# RSBN1L (Lysine-specific demethylase RSBN1L), Homo sapiens (entries 1 to 170 of 340)

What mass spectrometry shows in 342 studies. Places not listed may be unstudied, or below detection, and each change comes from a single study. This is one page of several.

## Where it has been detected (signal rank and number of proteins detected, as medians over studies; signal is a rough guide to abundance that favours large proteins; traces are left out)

- RC-K8 cells; #1200 of 7800 (1 study)
- pelvis bone marrow; #1000 of 5500 (1 study)
- A2780 cells; #1400 of 7300 (1 study)
- OCI-Ly1 cells; #1500 of 7900 (1 study)
- vertebra bone marrow; #1400 of 5400 (1 study)
- A673 cells; #1600 of 5900 (2 studies, 390 to 2800)
- MEL202 R625G-DEG cells; #1900 of 7900 (1 study)
- LNCaP AI cells; #1800 of 6700 (1 study)
- NALM-6 cells; #2000 of 8100 (1 study)
- KBM-7 cells; #1900 of 7500 (1 study)
- NCI-H929 cells; #2300 of 8500 (1 study)
- embryoid bodies; #2100 of 7200 (1 study)
- Merkel cell carcinoma xenograft tumor (Homo sapiens with Mus musculus); #2700 of 11000 (1 study)
- hCMEC/D3 cells; #1500 of 3200 (1 study)
- SNU-C5 cells (Homo sapiens with Escherichia coli); #2700 of 9100 (1 study)
- CD34+ hematopoietic stem/progenitor cells; #2400 of 7000 (1 study)
- SNU-C5 cells; #2600 of 8000 (1 study)
- JJN-3 cells; #2700 of 8400 (1 study)
- blastocyst; #2300 of 5800 (1 study)
- LM2 cells; #2600 of 7400 (1 study)
- embryonic stem cells; #2900 of 9300 (2 studies, 2400 to 3500)
- 1321N1 cells; #3100 of 11000 (1 study)
- T-ALL cells; #2600 of 7500 (1 study)
- colorectal cancer organoids; #2500 of 6200 (1 study)
- MOLT-4 cells; #2300 of 5600 (2 studies, 2200 to 2500)
- SET-2 cells; #2500 of 5900 (1 study)
- RS4;11 cells; #2400 of 5800 (1 study)
- AMO-1 cells; #2300 of 5300 (1 study)
- cancer cell lines; #2700 of 6900 (2 studies, 2000 to 3400)
- Ramos cells; #2400 of 5500 (4 studies, 1400 to 3500)
- Hep3B2.1-7 cells; #2700 of 6600 (1 study)
- SH-SY5Y cells; #2900 of 7500 (11 studies, middle half 2200 to 3300)
- TIG-3 cells; #2700 of 6700 (1 study)
- bone marrow plasma cells; #2600 of 5900 (1 study)
- choroid plexus organoids; #2700 of 6300 (1 study)
- RKO cells; #2900 of 7000 (3 studies, 2200 to 4100)
- iPSC-derived neuronal cells; #3000 of 7600 (1 study)
- osteosarcoma cells; #2900 of 7100 (1 study)
- MDA-MB-468 cells; #3600 of 11000 (1 study)
- fibroblasts (Homo sapiens with Human betaherpesvirus 5); #2900 of 6900 (1 study)
- TEX cells; #2900 of 6800 (1 study)
- HEK293T cells (Homo sapiens with Severe acute respiratory syndrome coronavirus 2); #2500 of 5200 (1 study)
- U1 cells (Homo sapiens with Human immunodeficiency virus 1); #2800 of 6400 (1 study)
- Mast97 cells; #3300 of 8700 (1 study)
- iPSC-derived neural cells; #3200 of 8300 (1 study)
- SUM159PT cells; #3000 of 6800 (2 studies, 2700 to 3200)
- COR-L24 cells; #3300 of 8500 (1 study)
- BT-20 cells; #3200 of 8100 (1 study)
- GP2d cells; #2800 of 6200 (1 study)
- NB4 cells; #2800 of 6000 (1 study)
- Jurkat cells; #3000 of 6800 (11 studies, middle half 2700 to 3500)
- HL-60 cells; #2700 of 5700 (3 studies, 1300 to 3400)
- SKM-1 cells; #2800 of 6000 (1 study)
- lymphoma cell lines; #3500 of 9100 (1 study)
- ERα-CALUX cells; #2500 of 4700 (1 study)
- SNU-423 cells; #3000 of 6600 (1 study)
- Kasumi-1 cells; #2700 of 5200 (2 studies, 2100 to 3200)
- UT-7 cells; #2900 of 5900 (1 study)
- A375 cells; #3100 of 7100 (4 studies, 2200 to 5300)
- U2OS cells; #3200 of 7500 (8 studies, middle half 2300 to 4500)
- SW480 cells; #3200 of 7400 (6 studies, 1900 to 4500)
- MAST109 cells; #3500 of 8700 (1 study)
- SU.86.86 cells; #3400 of 7900 (1 study)
- K562 cells; #3200 of 7200 (14 studies, middle half 2800 to 4500)
- neural progenitor cells; #3200 of 7300 (3 studies, 2800 to 3400)
- MCF-7 cells; #3300 of 7600 (12 studies, middle half 3000 to 4300)
- K029A cells; #3100 of 6600 (1 study)
- THP-1 cells; #3000 of 6100 (7 studies, 2400 to 4000)
- MM.1S cells; #3200 of 7000 (3 studies, 2400 to 4200)
- prostate tumor orthograft (Homo sapiens with Mus musculus); #2100 of 3100 (1 study)
- LS180 cells; #4000 of 11000 (1 study)
- HEL92.1.7 cells; #2900 of 5800 (1 study)
- PL-21 cells; #3000 of 5700 (1 study)
- KCNR cells; #3700 of 8700 (1 study)
- skull bone marrow; #2600 of 4300 (1 study)
- Huh7 cells; #3800 of 9200 (2 studies, 3200 to 4300)
- Hs 578T cells; #2900 of 5500 (1 study)
- U937 cells; #3000 of 5800 (5 studies, 2000 to 3200)
- UM-UC-3 cells; #2800 of 5200 (1 study)
- germinal vesicle oocytes; #3100 of 6000 (1 study)
- LS1034 cells; #3500 of 7900 (1 study)
- Mono-Mac-6 cells; #3100 of 6000 (1 study)
- mammary xenograft tumor (Homo sapiens with Mus musculus); #3600 of 8100 (1 study)
- KG-1 cells; #3100 of 6000 (1 study)
- ME-1 cells; #3000 of 5800 (1 study)
- OCI-AML2 cells; #2900 of 5200 (2 studies, 2500 to 3300)
- HFFF-TERT fibroblasts (Homo sapiens with Vaccinia virus); #3400 of 6900 (2 studies, 2900 to 3800)
- 22Rv1 cells; #3400 of 7000 (2 studies, 2100 to 4600)
- SW1990 cells; #3400 of 7000 (1 study)
- peripheral blood mononuclear cells; #3000 of 5500 (2 studies, 2700 to 3300)
- D283 Med cells; #4000 of 9600 (1 study)
- neurons; #3100 of 5800 (1 study)
- HaCaT cells (Homo sapiens with Human alphaherpesvirus 1); #3100 of 5800 (1 study)
- SEM cells; #3700 of 8100 (1 study)
- HAP1 cells; #3400 of 7200 (8 studies, middle half 2900 to 4100)
- BLM cells; #3600 of 7700 (1 study)
- SIG-M5 cells; #3100 of 5800 (1 study)
- HFFF-TERT fibroblasts; #3400 of 6900 (2 studies, 3000 to 3900)
- foreskin fibroblasts; #3500 of 7200 (1 study)
- 143B cells; #2800 of 4500 (1 study)
- T cells; #3000 of 5300 (2 studies, 2900 to 3100)
- MM6 cells; #3200 of 5900 (1 study)
- KYSE-270 cells; #3800 of 8300 (1 study)
- SK-MEL-147 cells; #3700 of 8000 (1 study)
- 451Lu cells; #2600 of 4000 (1 study)
- iPSC-derived dopaminergic neurons; #3900 of 8800 (1 study)
- VCaP cells; #3300 of 6300 (2 studies, 3000 to 3600)
- EOL-1 cells; #3200 of 5900 (1 study)
- cultured breast cell line; #3500 of 6900 (1 study)
- MIA PaCa-2 cells; #3300 of 6100 (7 studies, 1500 to 4600)
- SK-MEL-28 cells; #4400 of 11000 (1 study)
- SK-N-BE(2) cells (Homo sapiens with Human alphaherpesvirus 3); #3200 of 5600 (1 study)
- double-positive cells; #3200 of 5800 (1 study)
- BE(2)-C cells; #3600 of 7400 (1 study)
- PLB-985 cells; #3300 of 5900 (1 study)
- 293T cells; #3700 of 7600 (1 study)
- glioblastoma cells; #3100 of 5400 (2 studies, 2500 to 3800)
- SK-MEL-2 cells; #3800 of 8000 (1 study)
- HEK293T cells; #3600 of 7100 (20 studies, middle half 3100 to 4400)
- LP-1 cells; #3900 of 8100 (1 study)
- mesenchymal stem cells; #3600 of 6900 (2 studies, 2800 to 4300)
- gastric cancer cell lines; #3700 of 7500 (1 study)
- 293T cells (Homo sapiens with Severe acute respiratory syndrome coronavirus 2); #3800 of 7600 (1 study)
- heart left ventricle; #3200 of 5500 (1 study)
- urothelial cells (Homo sapiens with BK polyomavirus); #3800 of 7500 (1 study)
- A-498 cells; #3700 of 7400 (1 study)
- OCI-AML3 cells; #3100 of 5200 (2 studies, 2700 to 3600)
- HCT116 cells; #3600 of 6700 (11 studies, middle half 2900 to 4500)
- BT-549 cells; #3800 of 7500 (1 study)
- KG-1a cells; #3400 of 6000 (1 study)
- urothelial cells; #3800 of 7500 (1 study)
- bone marrow mesenchymal stem cells; #3700 of 7100 (1 study)
- HepG2 cells; #3900 of 8000 (8 studies, middle half 3500 to 4900)
- JeKo-1 cells; #3300 of 5500 (1 study)
- WM239A cells; #3800 of 7200 (1 study)
- ML-2 cells; #3400 of 5800 (1 study)
- prostate cancer cells; #4400 of 9600 (1 study)
- SK-N-BE(2) cells; #3600 of 6600 (2 studies, 3300 to 4000)
- HEK293 cells; #3800 of 7200 (21 studies, middle half 3200 to 4500)
- CD4+CCR6+ T cells; #3200 of 5000 (1 study)
- NCI-H660 cells; #4300 of 9500 (1 study)
- T-REx-293 cells; #4200 of 8900 (1 study)
- renal proximal tubular epithelial cells (Homo sapiens with BK polyomavirus); #3900 of 7500 (1 study)
- renal proximal tubular epithelial cells; #3900 of 7500 (1 study)
- TT cells; #4100 of 8100 (1 study)
- OCI-AML5 cells; #3500 of 5900 (1 study)
- mesangial cells; #3800 of 6800 (1 study)
- KM12 cells; #3700 of 6700 (1 study)
- Flp-In T-REx 293 cells; #4200 of 8300 (1 study)
- OV81.2 cells; #3900 of 7200 (1 study)
- SCaBER cells; #3400 of 5400 (1 study)
- CD4+ T cells; #4100 of 7700 (2 studies, 3700 to 4400)
- induced pluripotent stem cells; #4100 of 7800 (9 studies, middle half 3900 to 4800)
- NCI-H2030 cells; #4100 of 7900 (1 study)
- EBC-1 cells; #3900 of 7100 (1 study)
- SW620 cells; #3900 of 6800 (3 studies, 2200 to 4300)
- pancreatic cancer cells; #3600 of 5900 (2 studies, 2600 to 4600)
- SD-1 cells; #3600 of 5700 (1 study)
- A549-ACE2 cells (Homo sapiens with Severe acute respiratory syndrome coronavirus 2); #3600 of 5700 (2 studies, 3100 to 4100)
- pleura; #3500 of 5500 (1 study)
- MD55A3 cells; #4200 of 7700 (1 study)
- cervical squamous cell carcinoma cells; #3800 of 6300 (1 study)
- MDA-MB-231 cells; #3900 of 6600 (9 studies, middle half 3900 to 5500)
- Ishikawa cells; #3900 of 6800 (1 study)
- HFFF2 cells (Homo sapiens with Human betaherpesvirus 5); #4000 of 6800 (1 study)
- HMC3 cells; #4400 of 8200 (1 study)
- MCF7 and T47D cells; #4200 of 7400 (1 study)
- N/TERT-1 keratinocytes; #4000 of 6900 (1 study)
- A431 cells; #4300 of 8000 (2 studies, 4100 to 4500)
- HPAC cells; #3800 of 6100 (1 study)